# Plasma metabolites in mice carrying WM3311 melanoma xenografts: LCT-MCT ketogenic diet versus control diet

Once WM3311 human melanoma xenografts had grown, the host mice were given either a control diet or a ketogenic diet. This diet combines long-chain triglycerides with C8 and C10 medium-chain triglycerides, which the liver readily turns into ketone bodies. Plasma was profiled with a targeted mass spectrometry panel of small polar metabolites, bile acids and fatty acids.

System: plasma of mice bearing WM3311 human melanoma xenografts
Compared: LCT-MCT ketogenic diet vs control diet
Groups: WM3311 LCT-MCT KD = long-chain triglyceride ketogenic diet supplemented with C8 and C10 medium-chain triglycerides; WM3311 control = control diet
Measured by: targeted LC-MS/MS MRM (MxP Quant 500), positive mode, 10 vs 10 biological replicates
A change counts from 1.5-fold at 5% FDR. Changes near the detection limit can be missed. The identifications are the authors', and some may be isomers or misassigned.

Of 75 compounds compared, 6 were higher and 11 lower in “WM3311 LCT-MCT KD” than in “WM3311 control”.

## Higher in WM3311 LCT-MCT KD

| metabolite | fold change | same direction in | q |
| --- | --- | --- | --- |
| 3-Aminobutyric acid | 32x | 10/10 | 5e-10 |
| Taurocholic acid | 5.7x | 9/10 | 0.001 |
| Taurochenodeoxycholic acid | 4.7x | 10/10 | 0.0003 |
| Tauromuricholic acid | 3.7x | 9/10 | 0.01 |
| 3-Indolepropionic acid | 3.2x | 10/10 | 5e-07 |
| Tetradecanedioic acid | 2.5x | 7/10 | 0.01 |

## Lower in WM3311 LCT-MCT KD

| compound | fold change | same direction in | q |
| --- | --- | --- | --- |
| p-Cresol sulfate | 4.4x | 10/10 | 0.008 |
| Phenylacetylglycine | 2.9x | 9/10 | 0.008 |
| Homoarginine | 2.5x | 10/10 | 5e-06 |
| 5-Aminopentanoic acid | 2.1x | 10/10 | 0.01 |
| FA 20:2 | 1.9x | 8/10 | 0.05 |
| Valine | 1.9x | 10/10 | 0.0007 |
| Lysine | 1.8x | 10/10 | 8e-05 |
| Putrescine | 1.8x | 10/10 | 0.01 |
| 2-Aminoadipic acid | 1.7x | 10/10 | 0.0003 |
| Isoleucine | 1.6x | 10/10 | 0.001 |
| Aspartic acid | 1.6x | 9/10 | 0.03 |

Among the rises are 3-aminobutyric acid (about 31-fold), taurine-conjugated bile acids and 3-indolepropionic acid. Falls include p-cresol sulfate and phenylacetylglycine, both gut-microbial co-metabolites, and lysine, 2-aminoadipic acid, valine and isoleucine. Putrescine and 5-aminopentanoic acid are also lower.